**m7GTP cap-analogue pull-down versus blank beads from turnip mosaic virus-infected wild-type Arabidopsis thaliana**

Whole wild-type Col-0 Arabidopsis plants were infected with turnip mosaic virus (TuMV), a potyvirus, and harvested 21 days after inoculation. Extracts were incubated with agarose beads carrying the mRNA cap analogue m7GTP, or with plain agarose beads as a control. Potyviruses rely on the host cap-binding translation initiation factors of the eIF4E and eIF4G families, so this assay captures the cap-binding machinery the virus interacts with.

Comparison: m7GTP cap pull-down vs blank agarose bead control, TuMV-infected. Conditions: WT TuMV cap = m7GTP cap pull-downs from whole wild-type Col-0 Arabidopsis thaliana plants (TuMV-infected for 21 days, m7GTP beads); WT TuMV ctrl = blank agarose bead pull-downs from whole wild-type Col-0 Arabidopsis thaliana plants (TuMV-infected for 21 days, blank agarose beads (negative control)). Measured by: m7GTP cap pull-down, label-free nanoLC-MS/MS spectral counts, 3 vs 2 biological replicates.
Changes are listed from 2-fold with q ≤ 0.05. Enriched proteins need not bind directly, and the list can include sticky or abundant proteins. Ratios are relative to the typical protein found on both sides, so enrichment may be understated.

Of 1748 proteins tested, 21 were enriched.

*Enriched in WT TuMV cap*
EIF(ISO)4G1 – Eukaryotic translation initiation factor isoform 4G-1 [17x, 3/3 agree, q=0.03]

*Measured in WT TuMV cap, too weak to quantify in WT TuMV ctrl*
ABH1 – Nuclear cap-binding protein subunit 1 [3/3 replicates]
EIF(ISO)4E – Eukaryotic translation initiation factor isoform 4E [3/3 replicates]
UGD3 – UDP-glucose 6-dehydrogenase 3 [3/3 replicates]
RPL19A – Large ribosomal subunit protein eL19x [3/3 replicates]
TPP2 – Tripeptidyl-peptidase 2 [3/3 replicates]
At4g09670 – Uncharacterized oxidoreductase At4g09670 [3/3 replicates]
ABCE2 – ABC transporter E family member 2 [3/3 replicates]
CBP20 – Nuclear cap-binding protein subunit 2 [3/3 replicates]
rpl2-A – Large ribosomal subunit protein uL2cz/uL2cy [3/3 replicates]
VSP1 – Vegetative storage protein 1 [3/3 replicates]
RPL15A/RPL15B – Large ribosomal subunit protein eL15z [3/3 replicates]
At2g21390 – Coatomer subunit alpha-2 [3/3 replicates]
CPA – N-carbamoylputrescine amidase [3/3 replicates]
At5g11340 – Acyl-CoA N-acyltransferases (NAT) superfamily protein [3/3 replicates]
At4g27740 – Protein yippee-like At4g27740 [3/3 replicates]
RPS6A – Small ribosomal subunit protein eS6z [3/3 replicates]
RPL13AA – Large ribosomal subunit protein uL13z [3/3 replicates]
RPS3AB – Small ribosomal subunit protein eS1y [3/3 replicates]
At2g34810 – Berberine bridge enzyme-like 16 [3/3 replicates]
RNS2 – Ribonuclease 2 [3/3 replicates]

The enriched proteins include known cap binders: the eIFiso4E–eIFiso4G1 initiation complex and both subunits of the nuclear cap-binding complex (ABH1/CBP80 and CBP20). Several ribosomal proteins and metabolic enzymes also appear and are more likely indirect or nonspecific associations than direct cap binders.